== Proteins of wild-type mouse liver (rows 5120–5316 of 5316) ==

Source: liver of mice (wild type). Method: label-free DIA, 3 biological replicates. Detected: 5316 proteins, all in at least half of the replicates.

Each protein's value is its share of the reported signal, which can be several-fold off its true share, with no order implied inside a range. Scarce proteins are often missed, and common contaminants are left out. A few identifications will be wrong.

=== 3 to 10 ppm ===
Gene name	Description
Actr8	Actin-related protein 8
Adam9	Disintegrin and metalloproteinase domain-containing protein 9
Aff4	AF4/FMR2 family member 4
Aldh1l2	Mitochondrial 10-formyltetrahydrofolate dehydrogenase
Alg11	GDP-Man:Man(3)GlcNAc(2)-PP-Dol alpha-1,2-mannosyltransferase
Anapc5	Anaphase-promoting complex subunit 5
Ankrd27	Ankyrin repeat domain-containing protein 27
Ankrd44	Serine/threonine-protein phosphatase 6 regulatory ankyrin repeat subunit B
Anks4b	Ankyrin repeat and SAM domain-containing protein 4B
Ap1g2	AP-1 complex subunit gamma-like 2
App	Amyloid-beta precursor protein
Arhgef5	Rho guanine nucleotide exchange factor 5
Arl2	ADP-ribosylation factor-like protein 2
Arl6	ADP-ribosylation factor-like protein 6
Arl6ip4	ADP-ribosylation factor-like protein 6-interacting protein 4
Atr	Serine/threonine-protein kinase ATR
Bud23	18S rRNA (guanine-N(7))-methyltransferase
C1qb	Complement C1q subcomponent subunit B
C9orf72	Guanine nucleotide exchange factor C9orf72 homolog
Camsap2	Calmodulin-regulated spectrin-associated protein 2
Ccnt2	Cyclin-T2
Cdk2	Cyclin-dependent kinase 2
Cfap36	Cilia- and flagella-associated protein 36
Chchd1	Small ribosomal subunit protein mS37
Chgb	Secretogranin-1
Clip2	CAP-Gly domain-containing linker protein 2
Cox10	Protoheme IX farnesyltransferase, mitochondrial
Crppa	D-ribitol-5-phosphate cytidylyltransferase
Ctc1	CST complex subunit CTC1
Cyp46a1	Cholesterol 24-hydroxylase
Dbn1	Drebrin
Ddx49	Probable ATP-dependent RNA helicase DDX49
Dgkq	Diacylglycerol kinase theta
Dhps	Deoxyhypusine synthase
Dhx8	ATP-dependent RNA helicase DHX8
Dixdc1	Dixin
Dtnbp1	Dysbindin
Edc3	Enhancer of mRNA-decapping protein 3
Edem2	ER degradation-enhancing alpha-mannosidase-like protein 2
Entpd6	Ectonucleoside triphosphate diphosphohydrolase 6
Ercc3	General transcription and DNA repair factor IIH helicase/translocase subunit XPB
Ercc4	DNA repair endonuclease XPF
Fabp7	Fatty acid-binding protein, brain
Fads3	Fatty acid desaturase 3
Fam241b	Protein FAM241B
Fblim1	Filamin-binding LIM protein 1
Ferry3	FERRY endosomal RAB5 effector complex subunit 3
Filip1l	Filamin A-interacting protein 1-like
Fmc1	Protein FMC1 homolog
Frmd4b	FERM domain-containing protein 4B
Frmd8	FERM domain-containing protein 8
Fyb1	FYN-binding protein 1
Galnt7	N-acetylgalactosaminyltransferase 7
Gmeb2	Glucocorticoid modulatory element-binding protein 2
Golga1	Golgin subfamily A member 1
Gpatch1	G patch domain-containing protein 1
Gpatch4	G patch domain-containing protein 4
Gsdme	Gasdermin-E
Gtf2h1	General transcription factor IIH subunit 1
H2-Eb1	H-2 class II histocompatibility antigen, E-B beta chain
Helb	DNA helicase B
Hemk1	MTRF1L release factor glutamine methyltransferase
Hemk2	Methyltransferase HEMK2
Igf2bp3	Insulin-like growth factor 2 mRNA-binding protein 3
Ighg2b	Immunoglobulin heavy constant gamma 2B
Impact	Protein IMPACT
Impdh1	Inosine-5'-monophosphate dehydrogenase 1
Irs2	Insulin receptor substrate 2
Kiaa1210	Acrosomal protein KIAA1210
Kifap3	Kinesin-associated protein 3
Kifc3	Kinesin-like protein KIFC3
Kin	DNA/RNA-binding protein KIN17
Lama2	Laminin subunit alpha-2
Lpcat1	Lysophosphatidylcholine acyltransferase 1
Lpl	Lipoprotein lipase
Ltbp4	Latent-transforming growth factor beta-binding protein 4
Ly75	Lymphocyte antigen 75
Malt1	Mucosa-associated lymphoid tissue lymphoma translocation protein 1 homolog
Map4k3	Mitogen-activated protein kinase kinase kinase kinase 3
Med24	Mediator of RNA polymerase II transcription subunit 24
Mettl3	N(6)-adenosine-methyltransferase catalytic subunit METTL3
Mgme1	Mitochondrial genome maintenance exonuclease 1
Mical3	[F-actin]-monooxygenase MICAL3
Micall2	MICAL-like protein 2
Micu1	Calcium uptake protein 1, mitochondrial
Minpp1	Multiple inositol polyphosphate phosphatase 1
Mphosph10	U3 small nucleolar ribonucleoprotein protein MPP10
Mrm3	rRNA methyltransferase 3, mitochondrial
Mrps14	Small ribosomal subunit protein uS14m
Mrps16	Small ribosomal subunit protein bS16m
Mterf2	Transcription termination factor 2, mitochondrial
Mtmr2	Phosphatidylinositol-3,5-bisphosphate 3-phosphatase MTMR2
Myh4	Myosin-4
Myl3	Myosin light chain 3
Mypn	Myopalladin
Naip2	Baculoviral IAP repeat-containing protein 1b
Ncf2	Neutrophil cytosol factor 2
Ndor1	NADPH-dependent diflavin oxidoreductase 1
Nf1	Neurofibromin
Nme4	Nucleoside diphosphate kinase, mitochondrial
Nol8	Nucleolar protein 8
Ovca2	Esterase OVCA2
P3h1	Prolyl 3-hydroxylase 1
Pacs1	Phosphofurin acidic cluster sorting protein 1
Pcm1	Pericentriolar material 1 protein
Pdlim2	PDZ and LIM domain protein 2
Plekha1	Pleckstrin homology domain-containing family A member 1
Plekhg3	Pleckstrin homology domain-containing family G member 3
Polg	DNA polymerase subunit gamma-1
Polr1b	DNA-directed RNA polymerase I subunit RPA2
Ppp2r5b	Serine/threonine-protein phosphatase 2A 56 kDa regulatory subunit beta isoform
Prkce	Protein kinase C epsilon type
Pus10	tRNA pseudouridine synthase Pus10
Q8C5K5	Uncharacterized protein CXorf38 homolog
Q8R092	Protein C1orf43 homolog
Qtrt2	Queuine tRNA-ribosyltransferase accessory subunit 2
Rac2	Ras-related C3 botulinum toxin substrate 2
Rbfa	Putative ribosome-binding factor A, mitochondrial
Rbl2	Retinoblastoma-like protein 2
Rbm45	RNA-binding protein 45
Rbsn	Rabenosyn-5
Riox1	Ribosomal oxygenase 1
Ripk2	Receptor-interacting serine/threonine-protein kinase 2
Rngtt	mRNA-capping enzyme
Rpusd2	Pseudouridylate synthase RPUSD2
Rrp1b	Ribosomal RNA processing protein 1 homolog B
Sccpdh	Saccharopine dehydrogenase-like oxidoreductase
Senp3	Sentrin-specific protease 3
Septin6	Septin-6
Serac1	Protein SERAC1
Shroom3	Protein Shroom3
Slc25a28	Mitoferrin-2
Slc25a29	Mitochondrial basic amino acids transporter
Slc25a47	Solute carrier family 25 member 47
Smurf2	E3 ubiquitin-protein ligase SMURF2
Snrk	SNF-related serine/threonine-protein kinase
Sowahb	Ankyrin repeat domain-containing protein SOWAHB
Spag7	Sperm-associated antigen 7
Stk11ip	Serine/threonine-protein kinase 11-interacting protein
Synpo	Synaptopodin
Taf1	Transcription initiation factor TFIID subunit 1
Tamm41	Phosphatidate cytidylyltransferase, mitochondrial
Tasor	Protein TASOR
Tbc1d1	TBC1 domain family member 1
Tek	Angiopoietin-1 receptor
Them6	Protein THEM6
Tmem65	Transmembrane protein 65
Trim24	Transcription intermediary factor 1-alpha
Trim32	E3 ubiquitin-protein ligase TRIM32
Trpc4ap	Short transient receptor potential channel 4-associated protein
Trrap	Transformation/transcription domain-associated protein
Tubb6	Tubulin beta-6 chain
Usp36	Ubiquitin carboxyl-terminal hydrolase 36
Wbp4	WW domain-binding protein 4
Wwc1	Protein KIBRA
Znf511	Zinc finger protein 511

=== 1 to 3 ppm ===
Gene	Protein
Actr5	Actin-related protein 5
Arhgef6	Rho guanine nucleotide exchange factor 6
Armc6	Armadillo repeat-containing protein 6
Brd2	Bromodomain-containing protein 2
Cep131	Centrosomal protein of 131 kDa
Cln3	Battenin
Crocc	Rootletin
Ddx10	Probable ATP-dependent RNA helicase DDX10
Dnmbp	Dynamin-binding protein
Dnmt3a	DNA (cytosine-5)-methyltransferase 3A
Ehbp1	EH domain-binding protein 1
Elmo1	Engulfment and cell motility protein 1
Eno3	Beta-enolase
Epb41l3	Band 4.1-like protein 3
Ercc5	DNA excision repair protein ERCC-5
Exog	Nuclease EXOG, mitochondrial
Fndc3b	Fibronectin type III domain-containing protein 3B
Grb10	Growth factor receptor-bound protein 10
Il1rn	Interleukin-1 receptor antagonist protein
Kdm5a	Lysine-specific demethylase 5A
Lpxn	Leupaxin
Lrrc1	Leucine-rich repeat-containing protein 1
Mef2d	Myocyte-specific enhancer factor 2D
Mknk1	MAP kinase-interacting serine/threonine-protein kinase 1
Mtrf1	Peptide chain release factor 1, mitochondrial
Myo7a	Unconventional myosin-VIIa
Nipa2	Magnesium transporter NIPA2
Otud7b	OTU domain-containing protein 7B
Pgm2l1	Glucose 1,6-bisphosphate synthase
Ppm1h	Protein phosphatase 1H
Ptprb	Receptor-type tyrosine-protein phosphatase beta
Sbf2	Myotubularin-related protein 13
Slc1a4	Neutral amino acid transporter A
Slc23a2	Solute carrier family 23 member 2
Tfcp2	Alpha-globin transcription factor CP2
Tjap1	Tight junction-associated protein 1
Treh	Trehalase
Trmt10a	tRNA methyltransferase 10 homolog A
Ttf2	Transcription termination factor 2
Zwint	Outer kinetochore KNL1 complex subunit ZWINT

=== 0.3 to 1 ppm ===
Gene name	Description
Rlim	E3 ubiquitin-protein ligase RLIM